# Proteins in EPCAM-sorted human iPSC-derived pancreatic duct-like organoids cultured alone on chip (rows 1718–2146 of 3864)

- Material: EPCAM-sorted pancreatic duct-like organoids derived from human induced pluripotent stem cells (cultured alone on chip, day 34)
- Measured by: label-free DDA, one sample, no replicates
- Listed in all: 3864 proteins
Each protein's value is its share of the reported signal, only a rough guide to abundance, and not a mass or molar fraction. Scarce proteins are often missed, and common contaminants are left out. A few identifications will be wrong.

- SNRPE – Small nuclear ribonucleoprotein E  47 ppm
- MRI1 – Methylthioribose-1-phosphate isomerase  47 ppm
- MIA3 – Transport and Golgi organization protein 1 homolog  47 ppm
- CRELD1 – Protein disulfide isomerase CRELD1  47 ppm
- ERMP1 – Endoplasmic reticulum metallopeptidase 1  47 ppm
- NUP133 – Nuclear pore complex protein Nup133  47 ppm
- LSM6 – U6 snRNA-associated Sm-like protein LSm6  47 ppm
- DCUN1D1 – DCN1-like protein 1  47 ppm
- EIF3G – Eukaryotic translation initiation factor 3 subunit G  47 ppm
- RPL38 – Large ribosomal subunit protein eL38  47 ppm
- DRG1 – Developmentally-regulated GTP-binding protein 1  47 ppm
- HMBS – Porphobilinogen deaminase  46 ppm
- RAB32 – Ras-related protein Rab-32  46 ppm
- GSTA4 – Glutathione S-transferase A4  46 ppm
- TRA2B – Transformer-2 protein homolog beta  46 ppm
- GPX4 – Phospholipid hydroperoxide glutathione peroxidase GPX4  46 ppm
- SEC23B – Protein transport protein Sec23B  46 ppm
- SMARCC2 – SWI/SNF complex subunit SMARCC2  46 ppm
- CLPTM1L – Lipid scramblase CLPTM1L  46 ppm
- ERLEC1 – Endoplasmic reticulum lectin 1  46 ppm
- CERS2 – Ceramide synthase 2  46 ppm
- RAB9A – Ras-related protein Rab-9A  46 ppm
- LPP – Lipoma-preferred partner  46 ppm
- SULT1A4 – Sulfotransferase 1A4  46 ppm
- WDR18 – WD repeat-containing protein 18  46 ppm
- PIK3R4 – Phosphoinositide 3-kinase regulatory subunit 4  46 ppm
- CAVIN1 – Caveolae-associated protein 1  46 ppm
- TSFM – Elongation factor Ts, mitochondrial  46 ppm
- SCPEP1 – Retinoid-inducible serine carboxypeptidase  46 ppm
- ATP5MF – ATP synthase F(0) complex subunit f, mitochondrial  46 ppm
- CD46 – Membrane cofactor protein  45 ppm
- MAGEA1 – Melanoma-associated antigen 1  45 ppm
- MGST1 – Microsomal glutathione S-transferase 1  45 ppm
- NUDT16 – U8 snoRNA-decapping enzyme  45 ppm
- RCC1 – Regulator of chromosome condensation  45 ppm
- PACSIN2 – Protein kinase C and casein kinase substrate in neurons protein 2  45 ppm
- VPS4B – Vacuolar protein sorting-associated protein 4B  45 ppm
- OPA1 – Dynamin-like GTPase OPA1, mitochondrial  45 ppm
- RFC2 – Replication factor C subunit 2  45 ppm
- PCBD1 – Pterin-4-alpha-carbinolamine dehydratase  45 ppm
- AP1M1 – AP-1 complex subunit mu-1  45 ppm
- FKBP1A – Peptidyl-prolyl cis-trans isomerase FKBP1A  45 ppm
- USP11 – Ubiquitin carboxyl-terminal hydrolase 11  45 ppm
- TUBA1C – Tubulin alpha-1C chain  45 ppm
- BCL2L1 – Bcl-2-like protein 1  45 ppm
- AMPD2 – AMP deaminase 2  45 ppm
- UCHL5 – Ubiquitin carboxyl-terminal hydrolase isozyme L5  45 ppm
- DNAJC5 – DnaJ homolog subfamily C member 5  45 ppm
- DNAJB1 – DnaJ homolog subfamily B member 1  45 ppm
- CHP1 – Calcineurin B homologous protein 1  45 ppm
- IPO4 – Importin-4  44 ppm
- ECHDC1 – Ethylmalonyl-CoA decarboxylase  44 ppm
- PLCG1 – 1-phosphatidylinositol 4,5-bisphosphate phosphodiesterase gamma-1  44 ppm
- ACOT1 – Acyl-coenzyme A thioesterase 1  44 ppm
- TGFB1I1 – Transforming growth factor beta-1-induced transcript 1 protein  44 ppm
- DHODH – Dihydroorotate dehydrogenase (quinone), mitochondrial  44 ppm
- DNAJA2 – DnaJ homolog subfamily A member 2  44 ppm
- CISD2 – CDGSH iron-sulfur domain-containing protein 2  44 ppm
- MMP14 – Matrix metalloproteinase-14  44 ppm
- DNM2 – Dynamin-2  44 ppm
- NQO2 – Ribosyldihydronicotinamide dehydrogenase [quinone]  43 ppm
- CYP2S1 – Cytochrome P450 2S1  43 ppm
- ACE2 – Angiotensin-converting enzyme 2  43 ppm
- VAC14 – Protein VAC14 homolog  43 ppm
- ATAD3A – ATPase family AAA domain-containing protein 3A  43 ppm
- TTC38 – Tetratricopeptide repeat protein 38  43 ppm
- CERT1 – Ceramide transfer protein  43 ppm
- GALT – Galactose-1-phosphate uridylyltransferase  43 ppm
- HSPA4L – Heat shock 70 kDa protein 4L  43 ppm
- PTPRF – Receptor-type tyrosine-protein phosphatase F  43 ppm
- RPP30 – Ribonuclease P protein subunit p30  43 ppm
- CLNS1A – Methylosome subunit pICln  43 ppm
- P4HA2 – Prolyl 4-hydroxylase subunit alpha-2  43 ppm
- IMP3 – U3 small nucleolar ribonucleoprotein protein IMP3  43 ppm
- HACD2 – Very-long-chain (3R)-3-hydroxyacyl-CoA dehydratase 2  43 ppm
- TSR2 – Pre-rRNA-processing protein TSR2 homolog  43 ppm
- PURB – Transcriptional regulator protein Pur-beta  43 ppm
- KLC4 – Kinesin light chain 4  43 ppm
- HDAC9 – Histone deacetylase 9  43 ppm
- ATL2 – Atlastin-2  43 ppm
- FADS2 – Acyl-CoA 6-desaturase  43 ppm
- VKORC1L1 – Vitamin K epoxide reductase complex subunit 1-like protein 1  43 ppm
- DHFR – Dihydrofolate reductase  43 ppm
- TBCE – Tubulin-specific chaperone E  42 ppm
- SERBP1 – SERPINE1 mRNA-binding protein 1  42 ppm
- SLC35B2 – Adenosine 3'-phospho 5'-phosphosulfate transporter 1  42 ppm
- B2M – Beta-2-microglobulin  42 ppm
- SIGMAR1 – Sigma non-opioid intracellular receptor 1  42 ppm
- SMC2 – Structural maintenance of chromosomes protein 2  42 ppm
- GLTP – Glycolipid transfer protein  42 ppm
- DPP7 – Dipeptidyl peptidase 2  42 ppm
- CHMP4A – Charged multivesicular body protein 4a  42 ppm
- SEC24B – Protein transport protein Sec24B  42 ppm
- SEPTIN11 – Septin-11  42 ppm
- BCL2L13 – Bcl-2-like protein 13  42 ppm
- WDFY1 – WD repeat and FYVE domain-containing protein 1  42 ppm
- MSH2 – DNA mismatch repair protein Msh2  42 ppm
- MTHFD2 – Bifunctional methylenetetrahydrofolate dehydrogenase/cyclohydrolase, mitochondrial  42 ppm
- BAG3 – BAG family molecular chaperone regulator 3  42 ppm
- SDHC – Succinate dehydrogenase cytochrome b560 subunit, mitochondrial  42 ppm
- RBP1 – Retinol-binding protein 1  42 ppm
- CBX1 – Chromobox protein homolog 1  42 ppm
- WDR82 – WD repeat-containing protein 82  41 ppm
- SMC4 – Structural maintenance of chromosomes protein 4  41 ppm
- MTPN – Myotrophin  41 ppm
- MICOS10 – MICOS complex subunit MIC10  41 ppm
- ACSL3 – Fatty acid CoA ligase Acsl3  41 ppm
- DDT – D-dopachrome decarboxylase  41 ppm
- ARPC5L – Actin-related protein 2/3 complex subunit 5-like protein  41 ppm
- SRSF11 – Serine/arginine-rich splicing factor 11  41 ppm
- TNPO2 – Transportin-2  41 ppm
- LPCAT1 – Lysophosphatidylcholine acyltransferase 1  41 ppm
- TOP1 – DNA topoisomerase 1  41 ppm
- USP24 – Ubiquitin carboxyl-terminal hydrolase 24  41 ppm
- BPNT2 – Golgi-resident adenosine 3',5'-bisphosphate 3'-phosphatase  41 ppm
- SORBS3 – Vinexin  41 ppm
- MRPL39 – Large ribosomal subunit protein mL39  41 ppm
- SHPK – Sedoheptulokinase  41 ppm
- NDUFB10 – NADH dehydrogenase [ubiquinone] 1 beta subcomplex subunit 10  41 ppm
- DNAJC10 – DnaJ homolog subfamily C member 10  41 ppm
- HMGA2 – High mobility group protein HMGI-C  40 ppm
- ACOT13 – Acyl-coenzyme A thioesterase 13  40 ppm
- GNPNAT1 – Glucosamine 6-phosphate N-acetyltransferase  40 ppm
- MINPP1 – Multiple inositol polyphosphate phosphatase 1  40 ppm
- SRSF9 – Serine/arginine-rich splicing factor 9  40 ppm
- DAZAP1 – DAZ-associated protein 1  40 ppm
- NUDT9 – ADP-ribose pyrophosphatase, mitochondrial  40 ppm
- THEM6 – Protein THEM6  40 ppm
- CBS – Cystathionine beta-synthase-like protein  40 ppm
- PEX14 – Peroxisomal membrane protein PEX14  40 ppm
- COX20 – Cytochrome c oxidase assembly protein COX20, mitochondrial  40 ppm
- AP1M2 – AP-1 complex subunit mu-2  40 ppm
- UBE4A – Ubiquitin conjugation factor E4 A  40 ppm
- TRAPPC3 – Trafficking protein particle complex subunit 3  40 ppm
- RPS6KA3 – Ribosomal protein S6 kinase alpha-3  40 ppm
- LZTFL1 – Leucine zipper transcription factor-like protein 1  40 ppm
- DHCR24 – Delta(24)-sterol reductase  40 ppm
- GOLT1B – Vesicle transport protein GOT1B  40 ppm
- RSL1D1 – Ribosomal L1 domain-containing protein 1  40 ppm
- RBBP7 – Histone-binding protein RBBP7  40 ppm
- SLC4A4 – Electrogenic sodium bicarbonate cotransporter 1  40 ppm
- LNPK – Endoplasmic reticulum junction formation protein lunapark  40 ppm
- LYPLAL1 – Lysophospholipase-like protein 1  39 ppm
- ATP2B4 – Plasma membrane calcium-transporting ATPase 4  39 ppm
- SCD – Stearoyl-CoA desaturase  39 ppm
- ITM2C – Integral membrane protein 2C  39 ppm
- RFC4 – Replication factor C subunit 4  39 ppm
- AP3B1 – AP-3 complex subunit beta-1  39 ppm
- SLTM – SAFB-like transcription modulator  39 ppm
- PAPSS1 – Bifunctional 3'-phosphoadenosine 5'-phosphosulfate synthase 1  39 ppm
- TMEM45B – Transmembrane protein 45B  39 ppm
- COMMD3 – COMM domain-containing protein 3  39 ppm
- GMFB – Glia maturation factor beta  39 ppm
- MYO1D – Unconventional myosin-Id  39 ppm
- LRRC47 – Leucine-rich repeat-containing protein 47  39 ppm
- PPID – Peptidyl-prolyl cis-trans isomerase D  39 ppm
- GSPT1 – Eukaryotic peptide chain release factor GTP-binding subunit ERF3A  39 ppm
- CTBP2 – C-terminal-binding protein 2  39 ppm
- TMCO1 – Calcium load-activated calcium channel  38 ppm
- LACTB2 – Endoribonuclease LACTB2  38 ppm
- FAM177A1 – Protein FAM177A1  38 ppm
- PAK2 – Serine/threonine-protein kinase PAK 2  38 ppm
- POGZ – Pogo transposable element with ZNF domain  38 ppm
- HCCS – Holocytochrome c-type synthase  38 ppm
- SUMO1 – Small ubiquitin-related modifier 1  38 ppm
- CLINT1 – Clathrin interactor 1  38 ppm
- TIA1 – Cytotoxic granule associated RNA binding protein TIA1  38 ppm
- MFN2 – Mitofusin-2  38 ppm
- C8orf82 – UPF0598 protein C8orf82  38 ppm
- OTUD4 – OTU domain-containing protein 4  38 ppm
- SAMHD1 – Deoxynucleoside triphosphate triphosphohydrolase SAMHD1  38 ppm
- FAM98B – Protein FAM98B  38 ppm
- DPM3 – Dolichol-phosphate mannosyltransferase subunit 3  38 ppm
- GALK1 – Galactokinase  38 ppm
- OSBPL9 – Oxysterol-binding protein-related protein 9  38 ppm
- RAP2C – Ras-related protein Rap-2c  38 ppm
- MBNL1 – Muscleblind-like protein 1  38 ppm
- GCA – Grancalcin  38 ppm
- ATP6AP1 – V-type proton ATPase subunit S1  38 ppm
- ATP6AP2 – Renin receptor  38 ppm
- AGK – Acylglycerol kinase, mitochondrial  38 ppm
- FTSJ3 – pre-rRNA 2'-O-ribose RNA methyltransferase FTSJ3  38 ppm
- SEPTIN10 – Septin-10  37 ppm
- RBM14 – RNA-binding protein 14  37 ppm
- MICAL1 – [F-actin]-monooxygenase MICAL1  37 ppm
- CHMP5 – Charged multivesicular body protein 5  37 ppm
- CSRP1 – Cysteine and glycine-rich protein 1  37 ppm
- FGD6 – FYVE, RhoGEF and PH domain-containing protein 6  37 ppm
- PPP2R1B – Serine/threonine-protein phosphatase 2A 65 kDa regulatory subunit A beta isoform  37 ppm
- EPB41L2 – Band 4.1-like protein 2  37 ppm
- SARS2 – Serine--tRNA ligase, mitochondrial  37 ppm
- LNPEP – Leucyl-cystinyl aminopeptidase  37 ppm
- MAN1A1 – Mannosyl-oligosaccharide 1,2-alpha-mannosidase IA  37 ppm
- BTF3 – Transcription factor BTF3  37 ppm
- MUC1 – Mucin-1  36 ppm
- NADK2 – NAD kinase 2, mitochondrial  36 ppm
- PUDP – Pseudouridine-5'-phosphatase  36 ppm
- DDX27 – Probable ATP-dependent RNA helicase DDX27  36 ppm
- ARFGAP3 – ADP-ribosylation factor GTPase-activating protein 3  36 ppm
- NECAP2 – Adaptin ear-binding coat-associated protein 2  36 ppm
- PYCR1 – Pyrroline-5-carboxylate reductase 1, mitochondrial  36 ppm
- CLIC3 – Chloride intracellular channel protein 3  36 ppm
- DERL1 – Derlin-1  36 ppm
- NOLC1 – Nucleolar and coiled-body phosphoprotein 1  36 ppm
- ATXN2L – Ataxin-2-like protein  36 ppm
- SCARB1 – Scavenger receptor class B member 1  36 ppm
- NDUFA4 – Cytochrome c oxidase subunit NDUFA4  36 ppm
- NUP214 – Nuclear pore complex protein Nup214  36 ppm
- LRRC1 – Leucine-rich repeat-containing protein 1  36 ppm
- GYS1 – Glycogen [starch] synthase, muscle  36 ppm
- PIP4K2C – Phosphatidylinositol 5-phosphate 4-kinase type-2 gamma  36 ppm
- PBDC1 – Protein PBDC1  36 ppm
- AASS – Alpha-aminoadipic semialdehyde synthase, mitochondrial  36 ppm
- GFAP – Glial fibrillary acidic protein  35 ppm
- STT3B – Dolichyl-diphosphooligosaccharide--protein glycosyltransferase subunit STT3B  35 ppm
- USP15 – Ubiquitin carboxyl-terminal hydrolase 15  35 ppm
- MEAK7 – MTOR-associated protein MEAK7  35 ppm
- SNX12 – Sorting nexin-12  35 ppm
- HDHD2 – Haloacid dehalogenase-like hydrolase domain-containing protein 2  35 ppm
- COMMD2 – COMM domain-containing protein 2  35 ppm
- NAT1 – Arylamine N-acetyltransferase 1  35 ppm
- RCC2 – Protein RCC2  35 ppm
- NCAPD2 – Condensin complex subunit 1  35 ppm
- HINT1 – Adenosine 5'-monophosphoramidase HINT1  35 ppm
- RUFY1 – RUN and FYVE domain-containing protein 1  35 ppm
- HSPBP1 – Hsp70-binding protein 1  35 ppm
- CDK2 – Cyclin-dependent kinase 2  35 ppm
- PEA15 – Astrocytic phosphoprotein PEA-15  35 ppm
- PLA2G2A – Phospholipase A2, membrane associated  35 ppm
- GPA33 – Cell surface A33 antigen  35 ppm
- STK38 – Serine/threonine-protein kinase 38  35 ppm
- HIF1AN – Hypoxia-inducible factor 1-alpha inhibitor  34 ppm
- SCO1 – Protein SCO1 homolog, mitochondrial  34 ppm
- SLC2A3 – Solute carrier family 2, facilitated glucose transporter member 3  34 ppm
- COASY – Bifunctional coenzyme A synthase  34 ppm
- EIF2B2 – Translation initiation factor eIF2B subunit beta  34 ppm
- PEF1 – Peflin  34 ppm
- FARSA – Phenylalanine--tRNA ligase alpha subunit  34 ppm
- EGFR – Epidermal growth factor receptor  34 ppm
- POLR2J – DNA-directed RNA polymerase II subunit RPB11-a  34 ppm
- APPL2 – DCC-interacting protein 13-beta  34 ppm
- UBE4B – Ubiquitin conjugation factor E4 B  34 ppm
- AARS2 – Alanine--tRNA ligase, mitochondrial  34 ppm
- DHRS1 – Dehydrogenase/reductase SDR family member 1  34 ppm
- NDUFAB1 – Acyl carrier protein, mitochondrial  34 ppm
- DSC2 – Desmocollin-2  34 ppm
- ABCB11 – Bile salt export pump  34 ppm
- PCCA – Propionyl-CoA carboxylase alpha chain, mitochondrial  34 ppm
- SRGAP2 – SLIT-ROBO Rho GTPase-activating protein 2  34 ppm
- MON2 – Protein MON2 homolog  34 ppm
- UBA5 – Ubiquitin-like modifier-activating enzyme 5  34 ppm
- HMGA1 – High mobility group protein HMG-I/HMG-Y  34 ppm
- GUK1 – Guanylate kinase  34 ppm
- TACSTD2 – Tumor-associated calcium signal transducer 2  34 ppm
- PFDN2 – Prefoldin subunit 2  34 ppm
- ALG6 – Dolichyl pyrophosphate Man9GlcNAc2 alpha-1,3-glucosyltransferase  34 ppm
- SPATS2L – SPATS2-like protein  34 ppm
- LAMB2 – Laminin subunit beta-2  34 ppm
- GALNT7 – N-acetylgalactosaminyltransferase 7  34 ppm
- EIF3J – Eukaryotic translation initiation factor 3 subunit J  34 ppm
- FCGRT – IgG receptor FcRn large subunit p51  34 ppm
- GPC6 – Glypican-6  34 ppm
- BCCIP – BRCA2 and CDKN1A-interacting protein  34 ppm
- PRKAG1 – 5'-AMP-activated protein kinase subunit gamma-1  34 ppm
- RMDN1 – Regulator of microtubule dynamics protein 1  33 ppm
- CHD4 – Chromodomain-helicase-DNA-binding protein 4  33 ppm
- SFXN3 – Sideroflexin-3  33 ppm
- ABCE1 – ATP-binding cassette sub-family E member 1  33 ppm
- ZC3HAV1 – Zinc finger CCCH-type antiviral protein 1  33 ppm
- CNTNAP1 – Contactin-associated protein 1  33 ppm
- NDUFB5 – NADH dehydrogenase [ubiquinone] 1 beta subcomplex subunit 5, mitochondrial  33 ppm
- ACTR1B – Beta-centractin  33 ppm
- CUL1 – Cullin-1  33 ppm
- SART3 – Spliceosome associated factor 3, U4/U6 recycling protein  33 ppm
- SLC39A14 – Metal cation symporter ZIP14  33 ppm
- MRE11 – Double-strand break repair protein MRE11  33 ppm
- GSTZ1 – Maleylacetoacetate isomerase  33 ppm
- RRP12 – RRP12-like protein  33 ppm
- TMEM165 – Putative divalent cation/proton antiporter TMEM165  33 ppm
- EXOSC8 – Exosome complex component RRP43  33 ppm
- NDUFB3 – NADH dehydrogenase [ubiquinone] 1 beta subcomplex subunit 3  33 ppm
- TMEM167A – Protein kish-A  33 ppm
- RP2 – Protein XRP2  33 ppm
- TRAPPC6B – Trafficking protein particle complex subunit 6B  33 ppm
- AP3S1 – AP-3 complex subunit sigma-1  33 ppm
- TCAF1 – TRPM8 channel-associated factor 1  33 ppm
- DHRS4 – Dehydrogenase/reductase SDR family member 4  33 ppm
- PPP6C – Serine/threonine-protein phosphatase 6 catalytic subunit  32 ppm
- SLC35A4 – SLC35A4 upstream open reading frame protein  32 ppm
- EDIL3 – EGF-like repeat and discoidin I-like domain-containing protein 3  32 ppm
- EIF1AX – Eukaryotic translation initiation factor 1A, X-chromosomal  32 ppm
- ENTPD5 – Nucleoside diphosphate phosphatase ENTPD5  32 ppm
- CCDC90B – Coiled-coil domain-containing protein 90B, mitochondrial  32 ppm
- SWAP70 – Switch-associated protein 70  32 ppm
- HPCAL1 – Hippocalcin-like protein 1  32 ppm
- CHMP4B – Charged multivesicular body protein 4b  32 ppm
- SELENOI – Ethanolaminephosphotransferase 1  32 ppm
- MRPL12 – Large ribosomal subunit protein bL12m  32 ppm
- TMED3 – Transmembrane emp24 domain-containing protein 3  32 ppm
- FLRT3 – Leucine-rich repeat transmembrane protein FLRT3  32 ppm
- MAGEC1 – Melanoma-associated antigen C1  32 ppm
- ZW10 – Centromere/kinetochore protein zw10 homolog  32 ppm
- AIP – AH receptor-interacting protein  32 ppm
- UQCRB – Cytochrome b-c1 complex subunit 7  32 ppm
- GLMN – Glomulin  32 ppm
- FN3KRP – Ketosamine-3-kinase  32 ppm
- ATP6V1F – V-type proton ATPase subunit F  32 ppm
- SHCBP1 – SHC SH2 domain-binding protein 1  32 ppm
- PPIH – Peptidyl-prolyl cis-trans isomerase H  32 ppm
- PTGFRN – Prostaglandin F2 receptor negative regulator  31 ppm
- PLP2 – Proteolipid protein 2  31 ppm
- ARFGAP1 – ADP-ribosylation factor GTPase-activating protein 1  31 ppm
- VPS26B – Vacuolar protein sorting-associated protein 26B  31 ppm
- TAB1 – TGF-beta-activated kinase 1 and MAP3K7-binding protein 1  31 ppm
- PARVA – Alpha-parvin  31 ppm
- RBM8A – RNA-binding protein 8A  31 ppm
- POF1B – Protein POF1B  31 ppm
- CPSF7 – Cleavage and polyadenylation specificity factor subunit 7  31 ppm
- SLC4A7 – Sodium bicarbonate cotransporter 3  31 ppm
- ASMTL – Probable bifunctional dTTP/UTP pyrophosphatase/methyltransferase protein  31 ppm
- JAGN1 – Protein jagunal homolog 1  31 ppm
- PLPBP – Pyridoxal phosphate homeostasis protein  31 ppm
- ST14 – Suppressor of tumorigenicity 14 protein  31 ppm
- DYNLRB1 – Dynein light chain roadblock-type 1  31 ppm
- WDR77 – Methylosome protein WDR77  31 ppm
- ENO3 – Beta-enolase  31 ppm
- ALDH5A1 – Succinate-semialdehyde dehydrogenase, mitochondrial  31 ppm
- SDF4 – 45 kDa calcium-binding protein  31 ppm
- RIMOC1 – RAB7A-interacting MON1-CCZ1 complex subunit 1  31 ppm
- GK – Glycerol kinase  31 ppm
- GALE – UDP-glucose 4-epimerase  31 ppm
- SEC63 – Translocation protein SEC63 homolog  31 ppm
- NUDT1 – Oxidized purine nucleoside triphosphate hydrolase  31 ppm
- CANT1 – Soluble calcium-activated nucleotidase 1  31 ppm
- CAST – Calpastatin  31 ppm
- CERS6 – Ceramide synthase 6  31 ppm
- GDA – Guanine deaminase  30 ppm
- SPRYD4 – SPRY domain-containing protein 4  30 ppm
- ABRAXAS2 – BRISC complex subunit Abraxas 2  30 ppm
- COX7C – Cytochrome c oxidase subunit 7C, mitochondrial  30 ppm
- NCKAP1 – Nck-associated protein 1  30 ppm
- SUPT16H – FACT complex subunit SPT16  30 ppm
- COL18A1 – Collagen alpha-1(XVIII) chain  30 ppm
- AAMP – Angio-associated migratory cell protein  30 ppm
- CKAP5 – Cytoskeleton-associated protein 5  30 ppm
- APLP2 – Amyloid beta precursor like protein 2  30 ppm
- SSH3 – Protein phosphatase Slingshot homolog 3  30 ppm
- MRPL49 – Large ribosomal subunit protein mL49  30 ppm
- GSDMA – Gasdermin-A  30 ppm
- ELOC – Elongin-C  30 ppm
- GOLIM4 – Golgi integral membrane protein 4  30 ppm
- EIF1 – Eukaryotic translation initiation factor 1  30 ppm
- COPS8 – COP9 signalosome complex subunit 8  30 ppm
- EFHD2 – EF-hand domain-containing protein D2  30 ppm
- STIM1 – Stromal interaction molecule 1  30 ppm
- ETFDH – Electron transfer flavoprotein-ubiquinone oxidoreductase, mitochondrial  30 ppm
- UXT – Protein UXT  30 ppm
- TMEM205 – Transmembrane protein 205  30 ppm
- RELCH – RAB11-binding protein RELCH  30 ppm
- RRM1 – Ribonucleoside-diphosphate reductase large subunit  30 ppm
- CLTB – Clathrin light chain B  30 ppm
- NAT10 – RNA cytidine acetyltransferase  30 ppm
- SLC39A7 – Zinc transporter SLC39A7  30 ppm
- EPS8L1 – Epidermal growth factor receptor kinase substrate 8-like protein 1  30 ppm
- TBL1XR1 – F-box-like/WD repeat-containing protein TBL1XR1  30 ppm
- NUCKS1 – Nuclear ubiquitous casein and cyclin-dependent kinase substrate 1  30 ppm
- IDUA – Alpha-L-iduronidase  30 ppm
- BRAT1 – Integrator complex assembly factor BRAT1  30 ppm
- LSM8 – U6 snRNA-associated Sm-like protein LSm8  29 ppm
- SRC – Proto-oncogene tyrosine-protein kinase Src  29 ppm
- LRRC14 – Leucine-rich repeat-containing protein 14  29 ppm
- S100A13 – Protein S100-A13  29 ppm
- HGD – Homogentisate 1,2-dioxygenase  29 ppm
- SIL1 – Nucleotide exchange factor SIL1  29 ppm
- EPS15 – Epidermal growth factor receptor substrate 15  29 ppm
- CPA4 – Carboxypeptidase A4  29 ppm
- EIF2S2 – Eukaryotic translation initiation factor 2 subunit 2  29 ppm
- TMEM87A – Transmembrane protein 87A  29 ppm
- COPG2 – Coatomer subunit gamma-2  29 ppm
- WTAP – Pre-mRNA-splicing regulator WTAP  29 ppm
- MARCHF5 – E3 ubiquitin-protein ligase MARCHF5  29 ppm
- SNX6 – Sorting nexin-6  29 ppm
- UBXN7 – UBX domain-containing protein 7  29 ppm
- PPP4R3A – Serine/threonine-protein phosphatase 4 regulatory subunit 3A  29 ppm
- GAK – Cyclin-G-associated kinase  29 ppm
- GALNT3 – Polypeptide N-acetylgalactosaminyltransferase 3  29 ppm
- SRP54 – Signal recognition particle subunit SRP54  29 ppm
- MOB1B – MOB kinase activator 1B  29 ppm
- QTRT1 – Queuine tRNA-ribosyltransferase catalytic subunit 1  29 ppm
- VAMP7 – Vesicle-associated membrane protein 7  29 ppm
- ODF2 – Outer dense fiber protein 2  29 ppm
- RAB35 – Ras-related protein Rab-35  29 ppm
- COL1A1 – Collagen alpha-1(I) chain  29 ppm
- DMD – Dystrophin  29 ppm
- NDRG2 – Protein NDRG2  29 ppm
- TRIM21 – E3 ubiquitin-protein ligase TRIM21  29 ppm
- TXNDC17 – Thioredoxin domain-containing protein 17  29 ppm
- LGALS7 – Galectin-7  29 ppm
- DDC – Aromatic-L-amino-acid decarboxylase  29 ppm
- RANBP2 – E3 SUMO-protein ligase RanBP2  28 ppm
- MRPL4 – Large ribosomal subunit protein uL4m  28 ppm
- ATP2C1 – Calcium-transporting ATPase type 2C member 1  28 ppm
- ADD1 – Alpha-adducin  28 ppm
- GRN – Progranulin  28 ppm
- CHORDC1 – Cysteine and histidine-rich domain-containing protein 1  28 ppm
- ESYT2 – Extended synaptotagmin-2  28 ppm
- BTF3L4 – Transcription factor BTF3 homolog 4  28 ppm
- NMT1 – Glycylpeptide N-tetradecanoyltransferase 1  28 ppm
- TIMM44 – Mitochondrial import inner membrane translocase subunit TIM44  28 ppm
- ZZEF1 – Zinc finger ZZ-type and EF-hand domain-containing protein 1  28 ppm
- UBQLN2 – Ubiquilin-2  28 ppm
- CHD3 – Chromodomain-helicase-DNA-binding protein 3  28 ppm
- AGPS – Alkyldihydroxyacetonephosphate synthase, peroxisomal  28 ppm
- SDR39U1 – Epimerase family protein SDR39U1  28 ppm
- LDLR – Low-density lipoprotein receptor  28 ppm
- LHPP – Phospholysine phosphohistidine inorganic pyrophosphate phosphatase  28 ppm
- PTK2 – Focal adhesion kinase 1  28 ppm
- BZW2 – eIF5-mimic protein 1  28 ppm
- TGM2 – Protein-glutamine gamma-glutamyltransferase 2  28 ppm
- GYG1 – Glycogenin-1  28 ppm
- FLAD1 – FAD synthase  28 ppm
- ZNF185 – Zinc finger protein 185  28 ppm
- RABAC1 – Prenylated Rab acceptor protein 1  28 ppm
- TATDN1 – Deoxyribonuclease TATDN1  28 ppm
- CWC27 – Spliceosome-associated protein CWC27 homolog  28 ppm
- ARID3A – AT-rich interactive domain-containing protein 3A  28 ppm
- MRPL47 – Large ribosomal subunit protein uL29m  27 ppm
- CFL2 – Cofilin-2  27 ppm
- MYADM – Myeloid-associated differentiation marker  27 ppm